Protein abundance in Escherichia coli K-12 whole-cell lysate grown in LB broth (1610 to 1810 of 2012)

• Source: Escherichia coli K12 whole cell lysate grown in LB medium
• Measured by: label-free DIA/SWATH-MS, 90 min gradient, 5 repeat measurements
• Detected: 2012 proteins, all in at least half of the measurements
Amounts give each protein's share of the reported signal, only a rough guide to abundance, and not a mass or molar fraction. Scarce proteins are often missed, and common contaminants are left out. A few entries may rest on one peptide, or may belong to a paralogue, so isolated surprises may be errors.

• yjjU: 8.2 ppm
• waaY: 8.2 ppm
• yiiS: 8.2 ppm
• lamB: 8.1 ppm
• syd: 8.1 ppm
• trmL: 8.1 ppm
• cadB: 8.1 ppm
• ycbJ: 8 ppm
• exbD: 8 ppm
• glrR: 8 ppm
• bcsB: 8 ppm
• ybdK: 8 ppm
• lpxK: 7.9 ppm
• mdaB: 7.9 ppm
• fadL: 7.8 ppm
• fucI: 7.8 ppm, detected in 4 of 5
• holD: 7.8 ppm
• blc: 7.8 ppm
• atoC: 7.8 ppm
• pspF: 7.8 ppm
• pqiC: 7.8 ppm
• dnaC: 7.8 ppm
• yhfG: 7.7 ppm
• dmsB: 7.7 ppm
• srlE: 7.7 ppm
• csdA: 7.7 ppm
• puuD: 7.7 ppm
• ebgR: 7.7 ppm
• potF: 7.6 ppm
• yehS: 7.5 ppm
• yhbO: 7.5 ppm
• yiiQ: 7.5 ppm
• uvrC: 7.5 ppm
• yciW: 7.5 ppm
• ynfG: 7.4 ppm
• pqqL: 7.4 ppm
• pabB: 7.4 ppm
• rnd: 7.3 ppm
• ldcA: 7.3 ppm
• mltB: 7.3 ppm
• ycgM: 7.3 ppm
• yniB: 7.3 ppm
• ampE: 7.3 ppm
• narH: 7.3 ppm
• lhgD: 7.2 ppm
• waaU: 7.2 ppm
• dcm: 7.2 ppm
• priC: 7.2 ppm
• dgkA: 7.2 ppm
• yrfF: 7.2 ppm
• emtA: 7.2 ppm
• yciE: 7 ppm
• mraZ: 7 ppm
• fadJ: 7 ppm
• frlR: 7 ppm
• rsmF: 7 ppm
• dicA: 7 ppm
• pabC: 7 ppm
• lnt: 6.8 ppm
• ynjB: 6.8 ppm
• hycI: 6.8 ppm
• dmsD: 6.8 ppm
• waaL: 6.8 ppm
• idnO: 6.8 ppm
• paaY: 6.7 ppm
• fdhD: 6.7 ppm
• ygaM: 6.7 ppm, detected in 4 of 5
• yggT: 6.7 ppm
• dgt: 6.7 ppm
• sapF: 6.7 ppm
• degS: 6.7 ppm
• recC: 6.7 ppm
• hda: 6.6 ppm
• ybfE: 6.6 ppm
• ybdG: 6.6 ppm
• ygaP: 6.5 ppm
• yeaH: 6.5 ppm
• yqfB: 6.5 ppm
• mutT: 6.5 ppm
• cpxA: 6.4 ppm
• smrB: 6.4 ppm
• narG: 6.4 ppm
• narK: 6.4 ppm
• tusB: 6.4 ppm
• flgH: 6.3 ppm
• gcvA: 6.3 ppm
• marC: 6.3 ppm, detected in 3 of 5
• recG: 6.3 ppm
• appA: 6.3 ppm
• yebO: 6.3 ppm
• garK: 6.3 ppm
• hisP: 6.3 ppm
• dmsA: 6.2 ppm
• leuA: 6.2 ppm
• ybbA: 6.2 ppm
• nth: 6.1 ppm
• insH21/insH1/insH2/…: 6.1 ppm
• truA: 6.1 ppm
• qseB: 6.1 ppm
• bisC: 6.1 ppm
• znuA: 6.1 ppm
• ggt: 6 ppm, detected in 4 of 5
• menF: 6 ppm
• cirA: 5.9 ppm
• paeA: 5.9 ppm
• bdcR: 5.9 ppm
• yecF: 5.8 ppm
• ybjD: 5.8 ppm
• yfjD: 5.8 ppm
• smrA: 5.8 ppm
• lptG: 5.8 ppm
• ppnN: 5.8 ppm
• yggU: 5.7 ppm
• cpdA: 5.7 ppm
• narX: 5.7 ppm
• nikA: 5.6 ppm
• ytfJ: 5.6 ppm
• glpF: 5.6 ppm
• mobA: 5.6 ppm
• basR: 5.6 ppm
• yeaE: 5.5 ppm
• yjcE: 5.5 ppm
• yegU: 5.5 ppm
• sufD: 5.5 ppm
• waaC: 5.4 ppm
• mltG: 5.4 ppm
• fldA: 5.4 ppm
• rclA: 5.4 ppm
• letB: 5.3 ppm
• nanQ: 5.3 ppm, detected in 3 of 5
• mpaA: 5.3 ppm
• nhaR: 5.2 ppm
• srkA: 5.2 ppm
• yohF: 5.2 ppm
• ydeJ: 5.2 ppm
• fsaA: 5.2 ppm
• mazF: 5.2 ppm
• rseA: 5.1 ppm
• yjfP: 5.1 ppm
• ydbH: 5.1 ppm
• mhpR: 5 ppm
• sapD: 5 ppm
• elyC: 4.9 ppm
• zntB: 4.9 ppm
• metAS: 4.9 ppm
• cfa: 4.9 ppm
• folK: 4.8 ppm
• astE: 4.8 ppm
• xseA: 4.8 ppm
• acpT: 4.8 ppm
• hypE: 4.8 ppm
• livG: 4.8 ppm, detected in 4 of 5
• crfC: 4.8 ppm
• hemW: 4.8 ppm
• recD: 4.8 ppm
• rcsC: 4.7 ppm
• amiA: 4.7 ppm
• rep: 4.7 ppm
• yibQ: 4.7 ppm
• pldA: 4.7 ppm
• nudL: 4.7 ppm
• rlmD: 4.6 ppm
• glgS: 4.6 ppm
• atpE: 4.6 ppm
• holB: 4.6 ppm
• creB: 4.5 ppm
• ftsI: 4.5 ppm
• pptA: 4.5 ppm
• ddpA: 4.5 ppm
• mlaE: 4.5 ppm
• ybaM: 4.5 ppm
• mrdA: 4.5 ppm
• pgpC: 4.5 ppm, detected in 4 of 5
• envC: 4.4 ppm
• dnaT: 4.4 ppm
• menD: 4.4 ppm
• proX: 4.4 ppm
• yefM: 4.4 ppm
• yiaD: 4.3 ppm
• barA: 4.3 ppm
• cusR: 4.3 ppm
• metE: 4.3 ppm
• yciC: 4.3 ppm, detected in 4 of 5
• kefG: 4.2 ppm
• sbp: 4.2 ppm, detected in 4 of 5
• uxaA: 4.2 ppm
• cysC: 4.2 ppm
• fdnG: 4.1 ppm
• dinJ: 4.1 ppm
• ampD: 4.1 ppm
• dacB: 4.1 ppm
• mdtK: 4.1 ppm
• yheV: 4.1 ppm
• tsr: 4.1 ppm
• nei: 4.1 ppm
• mutL: 4.1 ppm
• rppH: 4.1 ppm
• torR: 4 ppm, detected in 3 of 5
• glsA2: 3.9 ppm
• epmB: 3.9 ppm
• pstS: 3.9 ppm